**Bacteria-attached vs non-attached mouse colonic epithelial cells during wild-type Citrobacter rodentium infection (1 to 209 of 2098)**

Citrobacter rodentium attaches to the surface of colonic epithelial cells and injects effectors through a type III secretion system. Not every epithelial cell in an infected colon carries bacteria. Six days after infection of C57BL/6 mice, EpCAM+ cells from the distal colon were sorted by staining for the bacteria. This compares cells with and without attached bacteria from the same infected animals, and each sample is pooled from several mice.

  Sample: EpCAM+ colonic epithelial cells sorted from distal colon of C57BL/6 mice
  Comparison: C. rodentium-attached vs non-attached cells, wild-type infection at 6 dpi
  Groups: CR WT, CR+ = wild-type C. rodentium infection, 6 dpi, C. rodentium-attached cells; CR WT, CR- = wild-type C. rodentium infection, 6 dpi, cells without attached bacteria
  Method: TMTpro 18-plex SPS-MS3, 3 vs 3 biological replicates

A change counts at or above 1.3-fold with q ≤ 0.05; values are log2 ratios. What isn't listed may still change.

Of 8043 proteins compared, 1390 were higher and 708 lower in “CR WT, CR+” than in “CR WT, CR-”.

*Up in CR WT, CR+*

| symbol | name | log2 ratio | consistent replicates | q |
| --- | --- | --- | --- | --- |
| rpsR | 30S ribosomal protein S18 | +5.1 | 3/3 | 0.003 |
| ROD_31361 | Putative membrane protein | +4.8 | 3/3 | 0.003 |
| zapB | Cell division protein ZapB | +4.8 | 3/3 | 0.004 |
| rpsN | 30S ribosomal protein S14 | +4.7 | 3/3 | 0.003 |
| galK | Galactokinase | +4.6 | 3/3 | 0.003 |
| ssuE | FMN reductase (sulfate starvation-induced protein) | +4.6 | 3/3 | 0.003 |
| ubiK | Ubiquinone biosynthesis accessory factor UbiK | +4.6 | 3/3 | 0.003 |
| entA | 2,3-dihydro-2,3-dihydroxybenzoate dehydrogenase | +4.5 | 3/3 | 0.003 |
| folD | Bifunctional protein FolD | +4.4 | 2/2 | 0.006 |
| dedD | Cell division protein DedD | +4.4 | 2/2 | 0.003 |
| ilvE | Branched-chain-amino-acid aminotransferase | +4.3 | 3/3 | 0.003 |
| rlpB | LPS-assembly lipoprotein LptE | +4.3 | 3/3 | 0.003 |
| ROD_19801 | Putative prophage membrane protein | +4.3 | 3/3 | 0.005 |
| ROD_46271 | Putative organic solvent tolerance protein | +4.3 | 3/3 | 0.008 |
| frr | Ribosome-recycling factor | +4.3 | 3/3 | 0.003 |
| rpsH | 30S ribosomal protein S8 | +4.3 | 3/3 | 0.003 |
| ROD_14161 | Glutaredoxin | +4.3 | 3/3 | 0.003 |
| ROD_14801 | UPF0482 protein ROD_14801 | +4.2 | 3/3 | 0.006 |
| rlmE | Ribosomal RNA large subunit methyltransferase E | +4.2 | 3/3 | 0.003 |
| ROD_33221 | Putative acetyltransferase | +4.2 | 3/3 | 0.003 |
| manX | PTS system mannose-specific EIIAB component | +4.2 | 3/3 | 0.004 |
| rpmB | 50S ribosomal protein L28 | +4.2 | 3/3 | 0.003 |
| ROD_21451 | UPF0265 protein ROD_21451 | +4.2 | 3/3 | 0.003 |
| eda | KHG/KDPG aldolase | +4.2 | 3/3 | 0.003 |
| rpsU | 30S ribosomal protein S21 | +4.1 | 3/3 | 0.003 |
| rpsG | 30S ribosomal protein S7 | +4.1 | 3/3 | 0.003 |
| dppD | Dipeptide ABC transporter, ATP-binding protein | +4.1 | 3/3 | 0.003 |
| cspA | Cold shock protein | +4.1 | 3/3 | 0.003 |
| manA | Mannose-6-phosphate isomerase | +4.1 | 3/3 | 0.004 |
| ROD_03821 | Putative zinc-binding dehydrogenase | +4.1 | 3/3 | 0.003 |
| nadC | nicotinate-nucleotide diphosphorylase (carboxylating) | +4.1 | 3/3 | 0.003 |
| kdsB | 3-deoxy-manno-octulosonate cytidylyltransferase | +4.1 | 3/3 | 0.003 |
| ROD_36461 | Putative prophage exported protein | +4.1 | 3/3 | 0.003 |
| rcsB | Transcriptional regulatory protein RcsB | +4.0 | 3/3 | 0.003 |
| speA | Biosynthetic arginine decarboxylase | +4.0 | 3/3 | 0.003 |
| ROD_31431 | Peptidoglycan-binding protein LysM | +4.0 | 3/3 | 0.003 |
| livK | Leucine-specific ABC transporter,substrate-binding protein | +4.0 | 3/3 | 0.003 |
| dppA | Dipeptide ABC transporter, substrate-binding protein | +4.0 | 3/3 | 0.003 |
| cspE | Cold shock-like protein | +4.0 | 3/3 | 0.003 |
| ROD_10531 | Probable transcriptional regulatory protein ROD_10531 | +4.0 | 3/3 | 0.003 |
| ROD_07681 | Pectinesterase | +4.0 | 3/3 | 0.003 |
| tehB | Tellurite resistance protein | +4.0 | 3/3 | 0.003 |
| ROD_08791 | Epimerase domain-containing protein | +3.9 | 3/3 | 0.003 |
| hisI | Histidine biosynthesis bifunctional protein HisIE | +3.9 | 3/3 | 0.003 |
| serA | D-3-phosphoglycerate dehydrogenase | +3.9 | 3/3 | 0.003 |
| era | GTPase Era | +3.9 | 3/3 | 0.003 |
| ROD_30131 | T3SS component | +3.9 | 3/3 | 0.003 |
| serB | Phosphoserine phosphatase | +3.9 | 3/3 | 0.003 |
| rpmD | 50S ribosomal protein L30 | +3.9 | 3/3 | 0.003 |
| pepB | Peptidase B | +3.9 | 3/3 | 0.003 |
| psd | Phosphatidylserine decarboxylase proenzyme | +3.9 | 3/3 | 0.003 |
| rbfA | Ribosome-binding factor A | +3.9 | 3/3 | 0.003 |
| cesF | T3SS chaperone CesF | +3.9 | 3/3 | 0.003 |
| glnH | Glutamine ABC transporter, substrate-binding protein | +3.9 | 3/3 | 0.003 |
| bfr | Bacterioferritin | +3.9 | 3/3 | 0.003 |
| rplI | 50S ribosomal protein L9 | +3.9 | 3/3 | 0.003 |
| potF | Putrescine-binding periplasmic protein | +3.9 | 3/3 | 0.003 |
| atpF | ATP synthase subunit b | +3.9 | 3/3 | 0.003 |
| alaS | Alanine--tRNA ligase | +3.9 | 3/3 | 0.003 |
| suhB | Inositol-1-monophosphatase | +3.9 | 3/3 | 0.003 |
| bamD | Outer membrane protein assembly factor BamD | +3.9 | 3/3 | 0.003 |
| trpE | Anthranilate synthase component 1 | +3.8 | 3/3 | 0.003 |
| cyoA | Ubiquinol oxidase subunit 2 | +3.8 | 3/3 | 0.004 |
| rpsQ | 30S ribosomal protein S17 | +3.8 | 3/3 | 0.005 |
| nlpD | Lipoprotein | +3.8 | 3/3 | 0.003 |
| cysK | Cysteine synthase | +3.8 | 3/3 | 0.005 |
| mscS | Small-conductance mechanosensitive channel | +3.8 | 3/3 | 0.004 |
| ROD_41711 | YicC family protein | +3.8 | 3/3 | 0.003 |
| sucB | Dihydrolipoyllysine-residue succinyltransferase component of 2-oxoglutarate dehydrogenase complex | +3.8 | 3/3 | 0.004 |
| rfaD | ADP-L-glycero-D-manno-heptose-6-epimerase | +3.8 | 3/3 | 0.003 |
| gapA | Glyceraldehyde-3-phosphate dehydrogenase | +3.8 | 3/3 | 0.003 |
| ndh | NADH dehydrogenase | +3.8 | 3/3 | 0.004 |
| lepB | Signal peptidase I | +3.8 | 3/3 | 0.003 |
| yajC | Sec translocon accessory complex subunit YajC | +3.8 | 3/3 | 0.003 |
| rplD | 50S ribosomal protein L4 | +3.8 | 3/3 | 0.004 |
| secG | Protein-export membrane protein SecG | +3.8 | 3/3 | 0.009 |
| ROD_15811 | Putative zinc-binding dehydrogenase | +3.8 | 3/3 | 0.003 |
| secY | Protein translocase subunit SecY | +3.8 | 3/3 | 0.003 |
| selB | Selenocysteine-specific elongation factor | +3.8 | 3/3 | 0.003 |
| ilvH | Acetolactate synthase small subunit | +3.8 | 3/3 | 0.003 |
| lepA | Elongation factor 4 | +3.8 | 3/3 | 0.003 |
| spy | Spheroplast protein Y | +3.8 | 3/3 | 0.004 |
| escV | T3SS structural protein EscV | +3.8 | 3/3 | 0.003 |
| icd | Isocitrate dehydrogenase | +3.8 | 3/3 | 0.003 |
| rph | Ribonuclease PH | +3.8 | 3/3 | 0.005 |
| ROD_01921 | ISCro1 transposase C | +3.8 | 3/3 | 0.003 |
| metQ | Lipoprotein | +3.8 | 3/3 | 0.004 |
| purM | Phosphoribosylformylglycinamidine cyclo-ligase | +3.8 | 3/3 | 0.003 |
| rplC | 50S ribosomal protein L3 | +3.8 | 3/3 | 0.003 |
| rplW | 50S ribosomal protein L23 | +3.8 | 3/3 | 0.003 |
| ROD_30481 | CRISPR-associated protein | +3.8 | 3/3 | 0.004 |
| adhC | S-(hydroxymethyl)glutathione dehydrogenase | +3.7 | 3/3 | 0.003 |
| ptsG | PTS system glucose-specific EIICB component | +3.7 | 3/3 | 0.004 |
| ROD_46281 | Putative organic solvent tolerance protein | +3.7 | 3/3 | 0.005 |
| rpiA | Ribose-5-phosphate isomerase A | +3.7 | 3/3 | 0.007 |
| tatA | Sec-independent protein translocase protein TatA | +3.7 | 3/3 | 0.004 |
| dapA | 4-hydroxy-tetrahydrodipicolinate synthase | +3.7 | 3/3 | 0.003 |
| metK | S-adenosylmethionine synthase | +3.7 | 3/3 | 0.003 |
| folE | GTP cyclohydrolase 1 | +3.7 | 3/3 | 0.003 |
| yddV | Diguanylate cyclase DosC | +3.7 | 3/3 | 0.003 |
| rplY | 50S ribosomal protein L25 | +3.7 | 3/3 | 0.003 |
| ptsH | Phosphocarrier protein HPr | +3.7 | 3/3 | 0.004 |
| pfkA | ATP-dependent 6-phosphofructokinase | +3.7 | 3/3 | 0.003 |
| fliY | Cystine-binding periplasmic protein | +3.7 | 3/3 | 0.005 |
| glyA | Serine hydroxymethyltransferase | +3.7 | 3/3 | 0.004 |

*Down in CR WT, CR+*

| symbol | protein | log2 ratio | consistent replicates | q |
| --- | --- | --- | --- | --- |
| Nox1 | NADPH oxidase 1 | -1.8 | 3/3 | 0.005 |
| Fam111a | Serine protease FAM111A | -1.7 | 3/3 | 0.02 |
| Lrig1 | Leucine-rich repeats and immunoglobulin-like domains protein 1 | -1.6 | 3/3 | 0.01 |
| Sst | Somatostatin | -1.6 | 3/3 | 0.01 |
| Fsaf1 | 40S small subunit processome assembly factor 1 | -1.5 | 3/3 | 0.007 |
| Mki67 | Proliferation marker protein Ki-67 | -1.5 | 3/3 | 0.008 |
| Top2a | DNA topoisomerase 2-alpha | -1.5 | 3/3 | 0.01 |
| Smpdl3b | Acid sphingomyelinase-like phosphodiesterase 3b | -1.5 | 3/3 | 0.007 |
| Cd177 | CD177 antigen | -1.5 | 3/3 | 0.008 |
| Kcnn4 | Intermediate conductance calcium-activated potassium channel protein 4 | -1.5 | 3/3 | 0.02 |
| Pmf1 | Polyamine-modulated factor 1 | -1.5 | 3/3 | 0.006 |
| Cd44 | CD44 antigen | -1.4 | 3/3 | 0.008 |
| Suv39h1 | Histone-lysine N-methyltransferase SUV39H1 | -1.4 | 3/3 | 0.01 |
| Cdca7l | Cell division cycle-associated 7-like protein | -1.4 | 3/3 | 0.01 |
| Steap1 | STEAP1 protein | -1.4 | 3/3 | 0.02 |
| Cad | Multifunctional protein CAD | -1.4 | 3/3 | 0.006 |
| Hsph1 | Heat shock protein 105 kDa | -1.4 | 3/3 | 0.003 |
| Bax | Apoptosis regulator BAX | -1.4 | 3/3 | 0.003 |
| Nudcd2 | NudC domain-containing protein 2 | -1.4 | 3/3 | 0.003 |
| Slc1a4 | Neutral amino acid transporter A | -1.4 | 3/3 | 0.02 |
| Pcna | Proliferating cell nuclear antigen | -1.4 | 3/3 | 0.003 |
| Mthfd2 | Bifunctional methylenetetrahydrofolate dehydrogenase/cyclohydrolase, mitochondrial | -1.4 | 3/3 | 0.01 |
| Cdca2 | Cell division cycle-associated protein 2 | -1.3 | 3/3 | 0.009 |
| Tipin | TIMELESS-interacting protein | -1.3 | 3/3 | 0.01 |
| Far2 | Fatty acyl-CoA reductase 2 | -1.3 | 3/3 | 0.008 |
| Birc5 | Baculoviral IAP repeat-containing protein 5 | -1.3 | 3/3 | 0.02 |
| Il18 | Interleukin-18 | -1.3 | 3/3 | 0.01 |
| Stmn1 | Stathmin | -1.3 | 3/3 | 0.004 |
| L1cam | Neural cell adhesion molecule L1 | -1.3 | 3/3 | 0.01 |
| Dimt1 | Dimethyladenosine transferase | -1.3 | 3/3 | 0.006 |
| Nol12 | Nucleolar protein 12 | -1.3 | 3/3 | 0.01 |
| Kif20a | Kinesin-like protein KIF20A | -1.3 | 3/3 | 0.02 |
| Kif23 | Kinesin-like protein KIF23 | -1.3 | 3/3 | 0.02 |
| Nsa2 | Ribosome biogenesis protein NSA2 homolog | -1.3 | 3/3 | 0.02 |
| Sema5a | Semaphorin-5A | -1.2 | 3/3 | 0.02 |
| Lxn | Latexin | -1.2 | 3/3 | 0.01 |
| Rnf186 | E3 ubiquitin-protein ligase RNF186 | -1.2 | 3/3 | 0.01 |
| Slc5a6 | Sodium-dependent multivitamin transporter | -1.2 | 3/3 | 0.007 |
| Bid | BH3-interacting domain death agonist | -1.2 | 3/3 | 0.003 |
| Cdca8 | Borealin | -1.2 | 3/3 | 0.02 |
| Card11 | Caspase recruitment domain-containing protein 11 | -1.2 | 3/3 | 0.02 |
| Incenp | Inner centromere protein | -1.2 | 3/3 | 0.01 |
| Cit | Citron Rho-interacting kinase | -1.2 | 3/3 | 0.02 |
| Ddx27 | Probable ATP-dependent RNA helicase DDX27 | -1.2 | 3/3 | 0.01 |
| Bola2 | BolA-like protein 2 | -1.2 | 3/3 | 0.009 |
| Tmem176a | Transmembrane protein 176A | -1.2 | 3/3 | 0.02 |
| Nsd2 | Histone-lysine N-methyltransferase NSD2 | -1.2 | 3/3 | 0.009 |
| Lpo | Lactoperoxidase | -1.2 | 3/3 | 0.01 |
| Kif20b | Kinesin-like protein KIF20B | -1.2 | 3/3 | 0.007 |
| Rps19bp1 | Active regulator of SIRT1 | -1.2 | 3/3 | 0.008 |
| Nxpe2 | NXPE family member 2 | -1.2 | 3/3 | 0.03 |
| Plpp3 | Phospholipid phosphatase 3 | -1.2 | 3/3 | 0.01 |
| Utp20 | Small subunit processome component 20 homolog | -1.2 | 3/3 | 0.01 |
| Rpl7l1 | Large ribosomal subunit protein uL30-like 1 | -1.2 | 3/3 | 0.01 |
| Hells | Lymphocyte-specific helicase | -1.2 | 3/3 | 0.02 |
| Shtn1 | Shootin-1 | -1.2 | 3/3 | 0.003 |
| Nop14 | Nucleolar protein 14 | -1.2 | 3/3 | 0.008 |
| Bysl | Bystin | -1.2 | 3/3 | 0.01 |
| Noc4l | Nucleolar complex protein 4 homolog | -1.2 | 3/3 | 0.01 |
| Fcf1 | rRNA-processing protein FCF1 homolog | -1.2 | 3/3 | 0.02 |
| Nop16 | Nucleolar protein 16 | -1.1 | 3/3 | 0.007 |
| Cftr | Cystic fibrosis transmembrane conductance regulator | -1.1 | 3/3 | 0.01 |
| Nol10 | Nucleolar protein 10 | -1.1 | 3/3 | 0.02 |
| Pdcd11 | Protein RRP5 homolog | -1.1 | 3/3 | 0.01 |
| Noc2l | Nucleolar complex protein 2 homolog | -1.1 | 3/3 | 0.007 |
| Nufip1 | FMR1-interacting protein NUFIP1 | -1.1 | 3/3 | 0.02 |
| Chgb | Secretogranin-1 | -1.1 | 3/3 | 0.03 |
| Ssh3 | Protein phosphatase Slingshot homolog 3 | -1.1 | 3/3 | 0.006 |
| Rcl1 | RNA 3'-terminal phosphate cyclase-like protein | -1.1 | 3/3 | 0.02 |
| Utp11 | Probable U3 small nucleolar RNA-associated protein 11 | -1.1 | 3/3 | 0.02 |
| Arhgef39 | Rho guanine nucleotide exchange factor 39 | -1.1 | 3/3 | 0.03 |
| Aurkb | Aurora kinase B | -1.1 | 3/3 | 0.009 |
| Insl5 | Insulin-like peptide INSL5 | -1.1 | 3/3 | 0.03 |
| Ppan | Suppressor of SWI4 1 homolog | -1.1 | 3/3 | 0.01 |
| Racgap1 | Rac GTPase-activating protein 1 | -1.1 | 3/3 | 0.02 |
| Ftsj3 | pre-rRNA 2'-O-ribose RNA methyltransferase FTSJ3 | -1.1 | 3/3 | 0.009 |
| Icam1 | Intercellular adhesion molecule 1 | -1.1 | 3/3 | 0.005 |
| Wdhd1 | WD repeat and HMG-box DNA-binding protein 1 | -1.1 | 3/3 | 0.004 |
| Emg1 | Ribosomal RNA small subunit methyltransferase NEP1 | -1.1 | 3/3 | 0.008 |
| Gnl2 | Nucleolar GTP-binding protein 2 | -1.1 | 3/3 | 0.01 |
| Gcg | Pro-glucagon | -1.1 | 3/3 | 0.04 |
| Mrto4 | mRNA turnover protein 4 homolog | -1.1 | 3/3 | 0.004 |
| Cebpz | CCAAT/enhancer-binding protein zeta | -1.1 | 3/3 | 0.02 |
| Imp3 | U3 small nucleolar ribonucleoprotein protein IMP3 | -1.1 | 3/3 | 0.009 |
| Fpgs | Folylpolyglutamate synthase, mitochondrial | -1.1 | 3/3 | 0.01 |
| Myo1b | Unconventional myosin-Ib | -1.1 | 3/3 | 0.01 |
| Ddx18 | ATP-dependent RNA helicase DDX18 | -1.1 | 3/3 | 0.01 |
| Cnn3 | Calponin-3 | -1.1 | 3/3 | 0.02 |
| Usp36 | Ubiquitin carboxyl-terminal hydrolase 36 | -1.1 | 3/3 | 0.01 |
| Pycard | Apoptosis-associated speck-like protein containing a CARD | -1.1 | 3/3 | 0.007 |
| Nos2 | Nitric oxide synthase, inducible | -1.1 | 3/3 | 0.05 |
| Cd74 | H-2 class II histocompatibility antigen gamma chain | -1.1 | 3/3 | 0.006 |
| Ugt2b17 | UDP-glucuronosyltransferase 2B17 | -1.1 | 3/3 | 0.02 |
| Trim59 | Tripartite motif-containing protein 59 | -1.1 | 3/3 | 0.02 |
| Ptprd | Receptor-type tyrosine-protein phosphatase delta | -1.1 | 3/3 | 0.008 |
| Utp6 | U3 small nucleolar RNA-associated protein 6 homolog | -1.1 | 3/3 | 0.02 |
| Nip7 | 60S ribosome subunit biogenesis protein NIP7 homolog | -1.1 | 3/3 | 0.04 |
| Uhrf1 | E3 ubiquitin-protein ligase UHRF1 | -1.1 | 3/3 | 0.01 |
| Nol6 | Nucleolar protein 6 | -1.1 | 3/3 | 0.01 |
| Rrp7a | Ribosomal RNA-processing protein 7 homolog A | -1.1 | 3/3 | 0.01 |
| Nusap1 | Nucleolar and spindle-associated protein 1 | -1.1 | 3/3 | 0.02 |
| Nfkb2 | Nuclear factor NF-kappa-B p100 subunit | -1.1 | 3/3 | 0.003 |
| Pes1 | Pescadillo homolog | -1.1 | 3/3 | 0.02 |
| Tpx2 | Targeting protein for Xklp2 | -1.0 | 3/3 | 0.01 |

Proliferation and crypt markers, including Mki67, Top2a, Pcna, Birc5, Stmn1, Cd44 and Lrig1, are lower in attached cells. The non-attached population therefore probably holds more crypt-base cells, since the bacteria colonise the surface epithelium, and part of this comparison reflects cell position and type rather than a direct bacterial effect. The higher side is dominated by proteins of the attached bacteria.